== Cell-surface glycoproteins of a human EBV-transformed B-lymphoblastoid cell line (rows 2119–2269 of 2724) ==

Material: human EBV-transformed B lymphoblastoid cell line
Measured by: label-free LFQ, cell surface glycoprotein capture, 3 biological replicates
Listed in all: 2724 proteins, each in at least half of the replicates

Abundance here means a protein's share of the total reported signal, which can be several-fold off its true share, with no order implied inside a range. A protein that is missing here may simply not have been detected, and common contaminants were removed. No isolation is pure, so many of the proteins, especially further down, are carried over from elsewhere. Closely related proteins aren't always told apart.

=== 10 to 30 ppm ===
{"gene_name": "AARS2", "accession": "Q5JTZ9", "protein": "Alanine--tRNA ligase, mitochondrial", "known_location": "mitochondrion"}
{"gene_name": "ACBD3", "accession": "Q9H3P7", "protein": "Golgi resident protein GCP60", "known_location": "Golgi and mitochondrion"}
{"gene_name": "ADCY3", "accession": "O60266", "protein": "Adenylate cyclase type 3", "known_location": "cell membrane and cytoplasm"}
{"gene_name": "ADSL", "accession": "P30566", "protein": "Adenylosuccinate lyase", "known_location": ""}
{"gene_name": "AFAP1L2", "accession": "Q8N4X5", "protein": "Actin filament-associated protein 1-like 2", "known_location": "cytoplasm"}
{"gene_name": "ALDH1L2", "accession": "Q3SY69", "protein": "Mitochondrial 10-formyltetrahydrofolate dehydrogenase", "known_location": "mitochondrion"}
{"gene_name": "ALG6", "accession": "Q9Y672", "protein": "Dolichyl pyrophosphate Man9GlcNAc2 alpha-1,3-glucosyltransferase", "known_location": "endoplasmic reticulum"}
{"gene_name": "ANTXR2", "accession": "P58335", "protein": "Anthrax toxin receptor 2", "known_location": "cell membrane and endoplasmic reticulum"}
{"gene_name": "ASAH1", "accession": "Q13510", "protein": "Acid ceramidase", "known_location": "lysosome and secreted"}
{"gene_name": "ASMTL", "accession": "O95671", "protein": "Probable bifunctional dTTP/UTP pyrophosphatase/methyltransferase protein", "known_location": ""}
{"gene_name": "ATAD1", "accession": "Q8NBU5", "protein": "Outer mitochondrial transmembrane helix translocase", "known_location": "mitochondrion and peroxisome"}
{"gene_name": "ATG4B", "accession": "Q9Y4P1", "protein": "Cysteine protease ATG4B", "known_location": "cytoplasm and cytosol"}
{"gene_name": "B4GALT1", "accession": "P15291", "protein": "Beta-1,4-galactosyltransferase 1", "known_location": "Golgi and cell membrane"}
{"gene_name": "BAG6", "accession": "P46379", "protein": "Large proline-rich protein BAG6", "known_location": "cytoplasm and cytosol"}
{"gene_name": "BCAS2", "accession": "O75934", "protein": "Pre-mRNA-splicing factor SPF27", "known_location": "nucleus and nucleolus"}
{"gene_name": "BCR", "accession": "P11274", "protein": "Breakpoint cluster region protein", "known_location": "postsynaptic density and cell projection"}
{"gene_name": "BRD9", "accession": "Q9H8M2", "protein": "Bromodomain-containing protein 9", "known_location": "nucleus"}
{"gene_name": "CARMIL2", "accession": "Q6F5E8", "protein": "Capping protein, Arp2/3 and myosin-I linker protein 2", "known_location": "cytoplasm and cytoskeleton"}
{"gene_name": "CCNT1", "accession": "O60563", "protein": "Cyclin-T1", "known_location": "nucleus"}
{"gene_name": "CDYL", "accession": "Q9Y232", "protein": "Chromodomain Y-like protein", "known_location": "nucleus and chromosome"}
{"gene_name": "CENPC", "accession": "Q03188", "protein": "Centromere protein C", "known_location": "nucleus and chromosome"}
{"gene_name": "CIAO2B", "accession": "Q9Y3D0", "protein": "Cytosolic iron-sulfur assembly component 2B", "known_location": "nucleus and cytoplasm"}
{"gene_name": "CLINT1", "accession": "Q14677", "protein": "Clathrin interactor 1", "known_location": "cytoplasm and perinuclear region"}
{"gene_name": "CNDP2", "accession": "Q96KP4", "protein": "Cytosolic non-specific dipeptidase", "known_location": "cytoplasm"}
{"gene_name": "COPS2", "accession": "P61201", "protein": "COP9 signalosome complex subunit 2", "known_location": "cytoplasm and nucleus"}
{"gene_name": "CRNKL1", "accession": "Q9BZJ0", "protein": "Crooked neck-like protein 1", "known_location": "nucleus"}
{"gene_name": "CSNK2B", "accession": "P67870", "protein": "Casein kinase II subunit beta", "known_location": "nucleus"}
{"gene_name": "CXCR3", "accession": "P49682", "protein": "C-X-C chemokine receptor type 3", "known_location": "cell membrane"}
{"gene_name": "CYP51A1", "accession": "Q16850", "protein": "Lanosterol 14-alpha demethylase", "known_location": "endoplasmic reticulum and microsome membrane"}
{"gene_name": "DCAF8", "accession": "Q5TAQ9", "protein": "DDB1- and CUL4-associated factor 8", "known_location": "nucleus and cytoplasm"}
{"gene_name": "DCP1A", "accession": "Q9NPI6", "protein": "mRNA-decapping enzyme 1A", "known_location": "cytoplasm and p-body"}
{"gene_name": "DCXR", "accession": "Q7Z4W1", "protein": "L-xylulose reductase", "known_location": "membrane"}
{"gene_name": "DDX42", "accession": "Q86XP3", "protein": "ATP-dependent RNA helicase DDX42", "known_location": "cytoplasm and nucleus"}
{"gene_name": "DENND3", "accession": "A2RUS2", "protein": "DENN domain-containing protein 3", "known_location": "cytoplasm"}
{"gene_name": "DNAJB6", "accession": "O75190", "protein": "DnaJ homolog subfamily B member 6", "known_location": "cytoplasm and perinuclear region"}
{"gene_name": "DPF2", "accession": "Q92785", "protein": "Zinc finger protein ubi-d4", "known_location": "nucleus and cytoplasm"}
{"gene_name": "DUT", "accession": "P33316", "protein": "Deoxyuridine 5'-triphosphate nucleotidohydrolase, mitochondrial", "known_location": "nucleus and mitochondrion"}
{"gene_name": "EED", "accession": "O75530", "protein": "Polycomb protein EED", "known_location": "nucleus and chromosome"}
{"gene_name": "EP400", "accession": "Q96L91", "protein": "E1A-binding protein p400", "known_location": "nucleus"}
{"gene_name": "EVI2A", "accession": "P22794", "protein": "Protein EVI2A", "known_location": "membrane"}
{"gene_name": "FAM98B", "accession": "Q52LJ0", "protein": "Protein FAM98B", "known_location": "nucleus and cytoplasm"}
{"gene_name": "FASTKD1", "accession": "Q53R41", "protein": "FAST kinase domain-containing protein 1, mitochondrial", "known_location": "mitochondrion"}
{"gene_name": "FCF1", "accession": "Q9Y324", "protein": "rRNA-processing protein FCF1 homolog", "known_location": "nucleus and nucleolus"}
{"gene_name": "FDFT1", "accession": "P37268", "protein": "Squalene synthase", "known_location": "endoplasmic reticulum"}
{"gene_name": "FUCA1", "accession": "P04066", "protein": "Tissue alpha-L-fucosidase", "known_location": "lysosome"}
{"gene_name": "GCSAM", "accession": "Q8N6F7", "protein": "Germinal center-associated signaling and motility protein", "known_location": "cytoplasm and cell membrane"}
{"gene_name": "GNA13", "accession": "Q14344", "protein": "Guanine nucleotide-binding protein subunit alpha-13", "known_location": "cell membrane and melanosome"}
{"gene_name": "GNL3L", "accession": "Q9NVN8", "protein": "Guanine nucleotide-binding protein-like 3-like protein", "known_location": "nucleus and nucleolus"}
{"gene_name": "GRK2", "accession": "P25098", "protein": "Beta-adrenergic receptor kinase 1", "known_location": "cytoplasm and cell membrane"}
{"gene_name": "GSPT1", "accession": "P15170", "protein": "Eukaryotic peptide chain release factor GTP-binding subunit ERF3A", "known_location": ""}
{"gene_name": "GTF3C1", "accession": "Q12789", "protein": "General transcription factor 3C polypeptide 1", "known_location": "nucleus"}
{"gene_name": "HLTF", "accession": "Q14527", "protein": "Helicase-like transcription factor", "known_location": "cytoplasm and nucleus"}
{"gene_name": "HMGB2", "accession": "P26583", "protein": "High mobility group protein B2", "known_location": "nucleus and chromosome"}
{"gene_name": "INTS2", "accession": "Q9H0H0", "protein": "Integrator complex subunit 2", "known_location": "nucleus and cytoplasm"}
{"gene_name": "KDM1A", "accession": "O60341", "protein": "Lysine-specific histone demethylase 1A", "known_location": "nucleus and chromosome"}
{"gene_name": "LGALS8", "accession": "O00214", "protein": "Galectin-8", "known_location": "cytoplasmic vesicle and cytoplasm"}
{"gene_name": "LIG1", "accession": "P18858", "protein": "DNA ligase 1", "known_location": "nucleus"}
{"gene_name": "LIPH", "accession": "Q8WWY8", "protein": "Lipase member H", "known_location": "secreted and cell membrane"}
{"gene_name": "LMBRD2", "accession": "Q68DH5", "protein": "G-protein coupled receptor-associated protein LMBRD2", "known_location": "cell membrane"}
{"gene_name": "LPAR5", "accession": "Q9H1C0", "protein": "Lysophosphatidic acid receptor 5", "known_location": "cell membrane"}
{"gene_name": "LRRC25", "accession": "Q8N386", "protein": "Leucine-rich repeat-containing protein 25", "known_location": "membrane and cytoplasm"}
{"gene_name": "LRRFIP1", "accession": "Q32MZ4", "protein": "Leucine-rich repeat flightless-interacting protein 1", "known_location": "nucleus and cytoplasm"}
{"gene_name": "MAGED1", "accession": "Q9Y5V3", "protein": "Melanoma-associated antigen D1", "known_location": "cytoplasm and cell membrane"}
{"gene_name": "MAP2K1", "accession": "Q02750", "protein": "Dual specificity mitogen-activated protein kinase kinase 1", "known_location": "cytoplasm and cytoskeleton"}
{"gene_name": "MAP2K7", "accession": "O14733", "protein": "Dual specificity mitogen-activated protein kinase kinase 7", "known_location": "nucleus and cytoplasm"}
{"gene_name": "MAP4K1", "accession": "Q92918", "protein": "Mitogen-activated protein kinase kinase kinase kinase 1", "known_location": ""}
{"gene_name": "MARCKS", "accession": "P29966", "protein": "Myristoylated alanine-rich C-kinase substrate", "known_location": "cell membrane and cytoplasm"}
{"gene_name": "MCM3AP", "accession": "O60318", "protein": "Germinal-center associated nuclear protein", "known_location": "nucleus and nuclear pore complex"}
{"gene_name": "MIA3", "accession": "Q5JRA6", "protein": "Transport and Golgi organization protein 1 homolog", "known_location": "endoplasmic reticulum"}
{"gene_name": "MMTAG2", "accession": "Q9BU76", "protein": "Multiple myeloma tumor-associated protein 2", "known_location": ""}
{"gene_name": "MRPL12", "accession": "P52815", "protein": "Large ribosomal subunit protein bL12m", "known_location": "mitochondrion"}
{"gene_name": "MRPL57", "accession": "Q9BQC6", "protein": "Large ribosomal subunit protein mL63", "known_location": "mitochondrion"}
{"gene_name": "MRPS18A", "accession": "Q9NVS2", "protein": "Large ribosomal subunit protein mL66", "known_location": "mitochondrion"}
{"gene_name": "NACA", "accession": "Q13765", "protein": "Nascent polypeptide-associated complex subunit alpha", "known_location": "cytoplasm and nucleus"}
{"gene_name": "NARS2", "accession": "Q96I59", "protein": "Asparaginyl-tRNA synthetase", "known_location": "mitochondrion"}
{"gene_name": "NCAPD3", "accession": "P42695", "protein": "Condensin-2 complex subunit D3", "known_location": "nucleus"}
{"gene_name": "NELFB", "accession": "Q8WX92", "protein": "Negative elongation factor B", "known_location": "nucleus"}
{"gene_name": "NEPRO", "accession": "Q6NW34", "protein": "Nucleolus and neural progenitor protein", "known_location": "nucleus and nucleolus"}
{"gene_name": "NIFK", "accession": "Q9BYG3", "protein": "MKI67 FHA domain-interacting nucleolar phosphoprotein", "known_location": "nucleus and nucleolus"}
{"gene_name": "NLRX1", "accession": "Q86UT6", "protein": "NLR family member X1", "known_location": "mitochondrion"}
{"gene_name": "NME2/NME2P1", "accession": "P22392", "protein": "Nucleoside diphosphate kinase B", "known_location": "cytoplasm and cell projection"}
{"gene_name": "NOC4L", "accession": "Q9BVI4", "protein": "Nucleolar complex protein 4 homolog", "known_location": "nucleus and nucleolus"}
{"gene_name": "NOL11", "accession": "Q9H8H0", "protein": "Nucleolar protein 11", "known_location": "nucleus and nucleolus"}
{"gene_name": "NOM1", "accession": "Q5C9Z4", "protein": "Nucleolar MIF4G domain-containing protein 1", "known_location": "nucleus and nucleolus"}
{"gene_name": "NUCB2", "accession": "P80303", "protein": "Nucleobindin-2", "known_location": "Golgi and membrane"}
{"gene_name": "NUP50", "accession": "Q9UKX7", "protein": "Nuclear pore complex protein Nup50", "known_location": "nucleus and nuclear pore complex"}
{"gene_name": "OLA1", "accession": "Q9NTK5", "protein": "Obg-like ATPase 1", "known_location": "cytoplasm and nucleus"}
{"gene_name": "PEX3", "accession": "P56589", "protein": "Peroxisomal biogenesis factor 3", "known_location": "peroxisome"}
{"gene_name": "PIGU", "accession": "Q9H490", "protein": "GPI-anchor transamidase component PIGU", "known_location": "endoplasmic reticulum"}
{"gene_name": "PLXNA3", "accession": "P51805", "protein": "Plexin-A3", "known_location": "cell membrane"}
{"gene_name": "POLR2C", "accession": "P19387", "protein": "DNA-directed RNA polymerase II subunit RPB3", "known_location": "nucleus"}
{"gene_name": "PPA2", "accession": "Q9H2U2", "protein": "Inorganic pyrophosphatase 2, mitochondrial", "known_location": "mitochondrion"}
{"gene_name": "PPAN", "accession": "Q9NQ55", "protein": "Suppressor of SWI4 1 homolog", "known_location": "nucleus and nucleolus"}
{"gene_name": "PPP1R16B", "accession": "Q96T49", "protein": "Protein phosphatase 1 regulatory inhibitor subunit 16B", "known_location": "cell membrane and nucleus"}
{"gene_name": "PPP1R18", "accession": "Q6NYC8", "protein": "Phostensin", "known_location": "cytoplasm and cytoskeleton"}
{"gene_name": "PRDX5", "accession": "P30044", "protein": "Peroxiredoxin-5, mitochondrial", "known_location": "mitochondrion and cytoplasm"}
{"gene_name": "PRKRA", "accession": "O75569", "protein": "Interferon-inducible double-stranded RNA-dependent protein kinase activator A", "known_location": "cytoplasm and perinuclear region"}
{"gene_name": "PSMB1", "accession": "P20618", "protein": "Proteasome subunit beta type-1", "known_location": "cytoplasm and nucleus"}
{"gene_name": "PSMD12", "accession": "O00232", "protein": "26S proteasome non-ATPase regulatory subunit 12", "known_location": ""}
{"gene_name": "PSMD5", "accession": "Q16401", "protein": "26S proteasome non-ATPase regulatory subunit 5", "known_location": ""}
{"gene_name": "PUM1", "accession": "Q14671", "protein": "Pumilio homolog 1", "known_location": "cytoplasm and p-body"}
{"gene_name": "RAB43", "accession": "Q86YS6", "protein": "Ras-related protein Rab-43", "known_location": "cytoplasmic vesicle and phagosome"}
{"gene_name": "RB1", "accession": "P06400", "protein": "Retinoblastoma-associated protein", "known_location": "nucleus and cytoplasm"}
{"gene_name": "RBM4/RBM4B", "accession": "Q9BWF3", "protein": "RNA-binding protein 4", "known_location": "nucleus and nucleolus"}
{"gene_name": "RHOT1", "accession": "Q8IXI2", "protein": "Mitochondrial Rho GTPase 1", "known_location": "mitochondrion"}
{"gene_name": "RINT1", "accession": "Q6NUQ1", "protein": "RAD50-interacting protein 1", "known_location": "cytoplasm and endoplasmic reticulum"}
{"gene_name": "RPS21", "accession": "P63220", "protein": "Small ribosomal subunit protein eS21", "known_location": "cytoplasm and cytosol"}
{"gene_name": "RPTOR", "accession": "Q8N122", "protein": "Regulatory-associated protein of mTOR", "known_location": "lysosome and cytoplasm"}
{"gene_name": "RRAGA/RRAGB", "accession": "Q7L523", "protein": "Ras-related GTP-binding protein A", "known_location": "cytoplasm and nucleus"}
{"gene_name": "RRP8", "accession": "O43159", "protein": "Ribosomal RNA-processing protein 8", "known_location": "nucleus and nucleolus"}
{"gene_name": "RTF1", "accession": "Q92541", "protein": "RNA polymerase-associated protein RTF1 homolog", "known_location": "nucleus and nucleoplasm"}
{"gene_name": "SART1", "accession": "O43290", "protein": "U4/U6.U5 tri-snRNP-associated protein 1", "known_location": "nucleus"}
{"gene_name": "SCAF4", "accession": "O95104", "protein": "SR-related and CTD-associated factor 4", "known_location": "nucleus"}
{"gene_name": "SCCPDH", "accession": "Q8NBX0", "protein": "Saccharopine dehydrogenase-like oxidoreductase", "known_location": ""}
{"gene_name": "SENP1", "accession": "Q9P0U3", "protein": "Sentrin-specific protease 1", "known_location": "nucleus and cytoplasm"}
{"gene_name": "SERPINB9", "accession": "P50453", "protein": "Serpin B9", "known_location": "cytoplasm"}
{"gene_name": "SGPL1", "accession": "O95470", "protein": "Sphingosine-1-phosphate lyase 1", "known_location": "endoplasmic reticulum"}
{"gene_name": "SKP1", "accession": "P63208", "protein": "S-phase kinase-associated protein 1", "known_location": ""}
{"gene_name": "SLC25A15", "accession": "Q9Y619", "protein": "Mitochondrial ornithine transporter 1", "known_location": "mitochondrion"}
{"gene_name": "SLC29A2", "accession": "Q14542", "protein": "Equilibrative nucleoside transporter 2", "known_location": "apical cell membrane and basolateral cell membrane"}
{"gene_name": "SLFN11", "accession": "Q7Z7L1", "protein": "Schlafen family member 11", "known_location": "nucleus and chromosome"}
{"gene_name": "SMC6", "accession": "Q96SB8", "protein": "Structural maintenance of chromosomes protein 6", "known_location": "nucleus and chromosome"}
{"gene_name": "SMU1", "accession": "Q2TAY7", "protein": "WD40 repeat-containing protein SMU1", "known_location": "cytoplasm and nucleus"}
{"gene_name": "SP3", "accession": "Q02447", "protein": "Transcription factor Sp3", "known_location": "nucleus and pml body"}
{"gene_name": "SPCS1", "accession": "Q9Y6A9", "protein": "Signal peptidase complex subunit 1", "known_location": "endoplasmic reticulum"}
{"gene_name": "SUMF2", "accession": "Q8NBJ7", "protein": "Inactive C-alpha-formylglycine-generating enzyme 2", "known_location": "endoplasmic reticulum"}
{"gene_name": "TASOR", "accession": "Q9UK61", "protein": "Protein TASOR", "known_location": "nucleus and chromosome"}
{"gene_name": "TIMM21", "accession": "Q9BVV7", "protein": "Mitochondrial import inner membrane translocase subunit Tim21", "known_location": "mitochondrion"}
{"gene_name": "TLR9", "accession": "Q9NR96", "protein": "Toll-like receptor 9", "known_location": "endoplasmic reticulum and early endosome membrane"}
{"gene_name": "TMEM70", "accession": "Q9BUB7", "protein": "Transmembrane protein 70, mitochondrial", "known_location": "mitochondrion"}
{"gene_name": "TMX4", "accession": "Q9H1E5", "protein": "Thioredoxin-related transmembrane protein 4", "known_location": "nucleus and endoplasmic reticulum"}
{"gene_name": "TNFRSF1B", "accession": "P20333", "protein": "Tumor necrosis factor receptor superfamily member 1B", "known_location": "cell membrane and secreted"}
{"gene_name": "TPI1", "accession": "P60174", "protein": "Triosephosphate isomerase", "known_location": "cytoplasm"}
{"gene_name": "TRAFD1", "accession": "O14545", "protein": "TRAF-type zinc finger domain-containing protein 1", "known_location": ""}
{"gene_name": "TRMT1L", "accession": "Q7Z2T5", "protein": "tRNA (guanine(27)-N(2))-dimethyltransferase", "known_location": "nucleus and nucleolus"}
{"gene_name": "TTI1", "accession": "O43156", "protein": "TELO2-interacting protein 1 homolog", "known_location": "cytoplasm"}
{"gene_name": "UBAP2L", "accession": "Q14157", "protein": "Ubiquitin-associated protein 2-like", "known_location": "nucleus and chromosome"}
{"gene_name": "UBE3A", "accession": "Q05086", "protein": "Ubiquitin-protein ligase E3A", "known_location": "cytoplasm and nucleus"}
{"gene_name": "UBE3C", "accession": "Q15386", "protein": "Ubiquitin-protein ligase E3C", "known_location": ""}
{"gene_name": "UBLCP1", "accession": "Q8WVY7", "protein": "Ubiquitin-like domain-containing CTD phosphatase 1", "known_location": "nucleus"}
{"gene_name": "VCAM1", "accession": "P19320", "protein": "Vascular cell adhesion protein 1", "known_location": "cell membrane and secreted"}
{"gene_name": "VKORC1L1", "accession": "Q8N0U8", "protein": "Vitamin K epoxide reductase complex subunit 1-like protein 1", "known_location": "endoplasmic reticulum"}
{"gene_name": "VPS51", "accession": "Q9UID3", "protein": "Vacuolar protein sorting-associated protein 51 homolog", "known_location": "Golgi and recycling endosome"}
{"gene_name": "WDR18", "accession": "Q9BV38", "protein": "WD repeat-containing protein 18", "known_location": "nucleus and nucleolus"}
{"gene_name": "WDR5", "accession": "P61964", "protein": "WD repeat-containing protein 5", "known_location": "nucleus"}
{"gene_name": "XPO6", "accession": "Q96QU8", "protein": "Exportin-6", "known_location": "nucleus and cytoplasm"}
{"gene_name": "ZC3H7A", "accession": "Q8IWR0", "protein": "Zinc finger CCCH domain-containing protein 7A", "known_location": "nucleus"}
{"gene_name": "ZFPL1", "accession": "O95159", "protein": "Zinc finger protein-like 1", "known_location": "Golgi"}
{"gene_name": "ZNF148", "accession": "Q9UQR1", "protein": "Zinc finger protein 148", "known_location": "nucleus"}
{"gene_name": "ZNF22", "accession": "P17026", "protein": "Zinc finger protein 22", "known_location": "nucleus"}
{"gene_name": "ZNF281", "accession": "Q9Y2X9", "protein": "Zinc finger protein 281", "known_location": "nucleus"}